## Procollagen-proline 4-dioxygenase (P4HA2), Sus scrofa

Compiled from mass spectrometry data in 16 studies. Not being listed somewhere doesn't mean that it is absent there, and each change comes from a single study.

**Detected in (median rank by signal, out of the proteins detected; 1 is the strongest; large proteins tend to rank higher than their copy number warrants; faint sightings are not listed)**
* articular cartilage — #210 of 520 (1 study)
* pancreatic ductal organoids — #1300 of 8300 (1 study)
* anterior pituitary cells — #1200 of 6400 (1 study)
* endometrium — #1100 of 5100 (1 study)
* granulosa cells — #1100 of 3700 (2 studies, 930 to 1300)
* IPEC-J2 cells (Sus scrofa with Salmonella enterica) — #900 of 2100 (1 study)
* breast — #950 of 2200 (1 study)
* IPEC-J2 cells — #970 of 2000 (1 study)
* airway leukocytes — #1100 of 2400 (1 study)
* left atrium — #1900 of 5200 (1 study)
* left ventricle — #2200 of 5000 (1 study)
* right ventricle — #2400 of 5000 (1 study)
* right atrium — #2400 of 5200 (1 study)
* jejunum — #2400 of 3500 (1 study)
* lung — #3100 of 4600 (1 study)
* longissimus dorsi muscle — #3400 of 5100 (1 study)
* pancreas — #3900 of 6000 (1 study)

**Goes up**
* Duchenne muscular dystrophy model (DMD exon 52 deletion) vs wild type, in skeletal muscle (tibialis cranialis) of 3.5-month-old pigs: 2.2x (n=3)

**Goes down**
* 240 days vs 60 days of age, in backfat of Ningxiang barrow pigs: 1.7x (n=3)
* 360 days vs 60 days of age, in backfat of Ningxiang barrow pigs: 1.7x (n=3)